== Protein content of Mediterranean mussel (Mytilus galloprovincialis) hemocytes from control and Vibrio splendidus-exposed animals (rows 1–214 of 1073) ==

Hemocytes are the circulating immune cells of bivalves: they crawl, adhere, phagocytose bacteria and release antimicrobial and recognition molecules. Pooled hemolymph from mussels kept in clean seawater or challenged for 24 hours with the bacterial pathogen Vibrio splendidus added to the water was centrifuged, and the cell pellet was analysed. Control and infected material are combined here to describe what the cells contain overall.

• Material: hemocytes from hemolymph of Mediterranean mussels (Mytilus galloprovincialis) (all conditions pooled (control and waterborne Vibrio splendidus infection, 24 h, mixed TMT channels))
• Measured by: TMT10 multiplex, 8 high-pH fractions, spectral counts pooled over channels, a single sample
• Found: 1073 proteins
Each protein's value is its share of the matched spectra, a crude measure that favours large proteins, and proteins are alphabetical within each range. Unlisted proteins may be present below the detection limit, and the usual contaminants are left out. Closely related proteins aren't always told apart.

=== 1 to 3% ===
• MGAL_10B045158 (Spectrin alpha)
• MGAL_10B062845 (Myosin heavy chain)
• MGAL_10B092169A (Actin)
• MGAL_10B092334B (Calponin-homology (CH) domain-containing protein)

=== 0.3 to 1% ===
• AM593_03519 (Isoform a)
• EF1-alpha (Elongation factor 1-alpha)
• hsp90-2 (Heat shock protein 90)
• MGAL_10B002664 (Actin-modulator)
• MGAL_10B003361 (NAD(P)H oxidase (H2O2-forming))
• MGAL_10B004180 (Thymosin beta)
• MGAL_10B004859 (Radixin)
• MGAL_10B006511 (VWFA domain-containing protein)
• MGAL_10B011470 (Protein disulfide-isomerase)
• MGAL_10B013661 (Short-chain collagen C4-like)
• MGAL_10B016256 (Plastin-3)
• MGAL_10B018446 (phosphoenolpyruvate carboxykinase (GTP))
• MGAL_10B021275 (Transglutaminase 1)
• MGAL_10B025405 (Agrin)
• MGAL_10B026869 (Elongation factor 2)
• MGAL_10B026917 (Clathrin heavy chain)
• MGAL_10B028338 (C1q domain-containing protein)
• MGAL_10B028849 (Fructose-bisphosphate aldolase)
• MGAL_10B034457 (ATP synthase subunit beta)
• MGAL_10B037563 (Arachidonate 5-lipoxygenase)
• MGAL_10B038529 (Tropomyosin)
• MGAL_10B040903 (Adenylyl cyclase-associated protein)
• MGAL_10B041021 (Profilin)
• MGAL_10B041861 (Protein disulfide-isomerase)
• MGAL_10B043700 (Endoplasmic reticulum chaperone BIP)
• MGAL_10B046341 (Actin beta/gamma 1)
• MGAL_10B047227 (Alpha-1,4 glucan phosphorylase)
• MGAL_10B049696 (Apple domain-containing protein)
• MGAL_10B054671 (Uncharacterized protein)
• MGAL_10B056553 (ATP synthase subunit alpha)
• MGAL_10B058414 (Link domain-containing protein)
• MGAL_10B058989 (Vinculin)
• MGAL_10B059575 (Galectin domain-containing protein)
• MGAL_10B068882 (Tubulin alpha chain)
• MGAL_10B071058 (Ras GTPase-activating-like protein IQGAP1)
• MGAL_10B072105 (Heat shock protein 90kDa beta)
• MGAL_10B072421 (Heat shock 70kDa protein 1/8)
• MGAL_10B074205 (Actinin alpha)
• MGAL_10B076930 (Actin-interacting protein 1)
• MGAL_10B079156 (Spectrin beta chain)
• MGAL_10B081162 (Talin)
• MGAL_10B082711 (Actin-modulator)
• MGAL_10B086807 (Transglutaminase-like domain-containing protein)
• MGAL_10B089008 (Thyroglobulin type-1 domain-containing protein)

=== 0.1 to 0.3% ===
• A0A0C5Q4G0 (Galectin)
• A0A0K0PV08 (Nacre apextrin-like protein 1)
• FREP_G1.8 (Fibrinogen-related protein)
• FREP_G3.1 (Fibrinogen-related protein)
• H2B (Histone H2B)
• MGAL_10B000957 (RNA helicase)
• MGAL_10B001934 (Coatomer subunit gamma)
• MGAL_10B004040 (Peroxiredoxin 6, 1-Cys peroxiredoxin)
• MGAL_10B004219 (Glyceraldehyde-3-phosphate dehydrogenase)
• MGAL_10B004483 (Isocitrate dehydrogenase)
• MGAL_10B004626 (Nebulin)
• MGAL_10B005440 (LIM zinc-binding domain-containing protein)
• MGAL_10B006249 (Superoxide dismutase, Cu-Zn family)
• MGAL_10B006565 (Stress-induced-phosphoprotein 1)
• MGAL_10B006587 (Rab GDP dissociation inhibitor)
• MGAL_10B007667 (T-complex protein 1 subunit zeta)
• MGAL_10B009236 (Uncharacterized protein)
• MGAL_10B009277 (ADF-H domain-containing protein)
• MGAL_10B009328 (Galectin)
• MGAL_10B009658 (Secreted protein)
• MGAL_10B012631 (Septin 7)
• MGAL_10B012675 (ADP/ATP translocase)
• MGAL_10B013679 (Integrin alpha 9)
• MGAL_10B014335 (Transaldolase)
• MGAL_10B014423 (Proto-oncogene C-crk)
• MGAL_10B014486 (Cofilin)
• MGAL_10B015505 (Ras and EF-hand domain-containing protein)
• MGAL_10B015864 (Tensin)
• MGAL_10B016514 (Large ribosomal subunit protein uL18)
• MGAL_10B017030 (Endonuclease/exonuclease/phosphatase domain-containing protein)
• MGAL_10B017633 (Large subunit ribosomal protein L4e)
• MGAL_10B018239 (Succinate dehydrogenase (Ubiquinone) flavoprotein subunit)
• MGAL_10B019248 (Myosin XVIII)
• MGAL_10B019629 (Aminopeptidase)
• MGAL_10B019870 (LIM domain-binding protein 3)
• MGAL_10B020783 (Uncharacterized protein)
• MGAL_10B020814 (VWFA domain-containing protein)
• MGAL_10B021351 (60S acidic ribosomal protein P0)
• MGAL_10B021916 (6-phosphogluconate dehydrogenase, decarboxylating)
• MGAL_10B022044 (Band 7 domain-containing protein)
• MGAL_10B022338 (Peptidyl-prolyl cis-trans isomerase)
• MGAL_10B023521 (Omega-crystallin)
• MGAL_10B024598 (H(+)-transporting two-sector ATPase)
• MGAL_10B024853 (Triosephosphate isomerase)
• MGAL_10B025853 (Lipocalin/cytosolic fatty-acid binding domain-containing protein)
• MGAL_10B026150 (Myosin I)
• MGAL_10B026612 (Uncharacterized protein)
• MGAL_10B026660 (Peptidyl-prolyl cis-trans isomerase)
• MGAL_10B027742 (Ribosomal protein S6 kinase)
• MGAL_10B027877 (Far upstream element-binding protein)
• MGAL_10B028265 (Alpha-mannosidase)
• MGAL_10B028443 (Alpha/beta hydrolase fold-3 domain-containing protein)
• MGAL_10B028898 (Dynein heavy chain 1, cytosolic)
• MGAL_10B029525 (Enabled)
• MGAL_10B030133 (Uncharacterized protein)
• MGAL_10B030996 (U2-associated protein SR140)
• MGAL_10B032349 (Uncharacterized protein)
• MGAL_10B032389 (RNA helicase)
• MGAL_10B032600 (Poly [ADP-ribose] polymerase)
• MGAL_10B033177 (Large ribosomal subunit protein uL30)
• MGAL_10B033388 (Trifunctional enzyme subunit alpha, mitochondrial)
• MGAL_10B033442 (Heterogeneous nuclear ribonucleoprotein R)
• MGAL_10B036590 (Reelin)
• MGAL_10B038217 (Vacuolar proton pump subunit B)
• MGAL_10B038562 (Elongation factor 1-gamma)
• MGAL_10B038779 (14-3-3 protein epsilon)
• MGAL_10B038792 (Metalloendopeptidase)
• MGAL_10B038868 (Neurexin)
• MGAL_10B039639 (Ras-related protein Rab-11A)
• MGAL_10B040287 (phosphoglycerate mutase (2,3-diphosphoglycerate-dependent))
• MGAL_10B040490 (Malic enzyme)
• MGAL_10B042162 (C1q domain-containing protein)
• MGAL_10B042601 (threonine--tRNA ligase)
• MGAL_10B042695 (Calponin-homology (CH) domain-containing protein)
• MGAL_10B042773 (aspartate transaminase)
• MGAL_10B043772 (protein disulfide-isomerase)
• MGAL_10B044664 (aldehyde dehydrogenase (NAD(+)))
• MGAL_10B044863 (Small ribosomal subunit protein uS4)
• MGAL_10B045518 (T-complex protein 1 subunit gamma)
• MGAL_10B046486 (Dolichyl-diphosphooligosaccharide--protein glycosyltransferase subunit 2)
• MGAL_10B046707 (Actin beta/gamma 1)
• MGAL_10B047439 (Nucleolin)
• MGAL_10B047857 (alanine transaminase)
• MGAL_10B047961 (Beta'-coat protein)
• MGAL_10B048303 (Citrate synthase)
• MGAL_10B049048 (Arp2/3 complex 34 kDa subunit)
• MGAL_10B049307 (Malate dehydrogenase)
• MGAL_10B049942 (E1 ubiquitin-activating enzyme)
• MGAL_10B050354 (Ras-related protein Rab-7A)
• MGAL_10B050757 (Coronin-1B/1C/6)
• MGAL_10B051171 (Uncharacterized protein)
• MGAL_10B051770 (F-actin-capping protein subunit beta)
• MGAL_10B052569 (Glucose-6-phosphate 1-dehydrogenase)
• MGAL_10B052904 (Actin-modulator)
• MGAL_10B055358 (RNA helicase)
• MGAL_10B055719 (Flotillin)
• MGAL_10B057105 (Small ribosomal subunit protein eS1)
• MGAL_10B057277 (Rho GDP-dissociation inhibitor 3)
• MGAL_10B057726 (Peptidase metallopeptidase domain-containing protein)
• MGAL_10B058790 (Ribosome-binding protein 1)
• MGAL_10B060016 (Sulfhydryl light chain)
• MGAL_10B060610 (SHSP domain-containing protein)
• MGAL_10B060766 (Enolase)
• MGAL_10B060792 (Cortactin)
• MGAL_10B061262 (Integrin alpha 8)
• MGAL_10B061565 (Actin-related protein 2)
• MGAL_10B062531 (Sulfhydryl light chain)
• MGAL_10B062589 (Major vault protein)
• MGAL_10B062754 (Tubulin beta chain)
• MGAL_10B062920 (LIM domain-binding protein 3)
• MGAL_10B063438 (Leucyl aminopeptidase)
• MGAL_10B063818 (Integrin beta)
• MGAL_10B064031 (Vitelline membrane outer layer 1-like protein)
• MGAL_10B064187 (Matrix metalloproteinase-14 (Membrane-inserted))
• MGAL_10B065034 (Chaperonin GroEL)
• MGAL_10B065400 (Malic enzyme)
• MGAL_10B065428 (14-3-3 protein epsilon)
• MGAL_10B065504 (Ubiquitin C)
• MGAL_10B065648 (Coactosin-like protein)
• MGAL_10B066371 (C-type lectin domain-containing protein)
• MGAL_10B066868 (Heparan sulfate proteoglycan 2 (Perlecan))
• MGAL_10B067015 (C2 domain-containing protein)
• MGAL_10B067044 (UspA domain-containing protein)
• MGAL_10B067178 (Uncharacterized protein)
• MGAL_10B068196 (Programmed cell death 6-interacting protein)
• MGAL_10B068679 (Uncharacterized protein)
• MGAL_10B070807 (Translation initiation factor 5A)
• MGAL_10B071309 (Transforming growth factor-beta-induced protein)
• MGAL_10B071831 (Aspartate aminotransferase)
• MGAL_10B073040 (Aubergine)
• MGAL_10B073396 (Transitional endoplasmic reticulum ATPase)
• MGAL_10B073416 (Granulins domain-containing protein)
• MGAL_10B073729 (40S ribosomal protein S3)
• MGAL_10B074503 (Transgelin)
• MGAL_10B075508 (Myosin regulatory light chain 12)
• MGAL_10B075823 (Actin-related protein 3)
• MGAL_10B076708 (Uncharacterized protein)
• MGAL_10B076912 (T-complex protein 1 subunit epsilon)
• MGAL_10B077544 (Annexin)
• MGAL_10B079475 (Uncharacterized protein)
• MGAL_10B079740 (T-complex protein 1 subunit theta)
• MGAL_10B081526 (40S ribosomal protein S4)
• MGAL_10B082162 (Heparan sulfate proteoglycan 2 (Perlecan))
• MGAL_10B084225 (PFL domain-containing protein)
• MGAL_10B085277 (Arachidonate 5-lipoxygenase)
• MGAL_10B085441 (T-complex protein 1 subunit alpha)
• MGAL_10B086790 (Uncharacterized protein)
• MGAL_10B088931 (Peptidase M24 domain-containing protein)
• MGAL_10B089237 (Heterogeneous nuclear ribonucleoprotein U-like protein 1)
• MGAL_10B089886 (40S ribosomal protein S12)
• MGAL_10B091160 (Golgi apparatus protein 1)
• MGAL_10B091492 (Adenosylhomocysteinase)
• MGAL_10B092103 (Dynein heavy chain 1, cytosolic)
• MGAL_10B092205A (NTR domain-containing protein)
• MGAL_10B092214 (Adducin)
• MGAL_10B092216A (Aminopeptidase)
• MGAL_10B092222A (Staphylococcal nuclease domain-containing protein 1)
• MGAL_10B092248A (LIM zinc-binding domain-containing protein)
• MGAL_10B092265B (Uncharacterized protein)
• MGAL_10B092320A (CLIC N-terminal domain-containing protein)
• MGAL_10B092334A (Calponin-homology (CH) domain-containing protein)
• MGAL_10B094620 (Myticin A protein)
• MGAL_10B094621 (Myticin C)
• mync_MYTGA (Myticin C)
• p2 (Large ribosomal subunit protein P2)
• Q6WV90 (Histone H4)

Actin, spectrin, talin, vinculin, alpha-actinin, plastin and radixin are all near the top, fitting cells that spread and adhere strongly. Recognition and defence proteins, including C1q domain, galectin, fibrinogen-related and link domain proteins, an NAD(P)H oxidase and arachidonate 5-lipoxygenase, also rank high. Values are each protein's share of all spectra, pooled over control and infected channels, not absolute amounts. Most names come from automated annotation of a mussel sequence database, and hemolymph drawn from the adductor muscle may carry some muscle protein.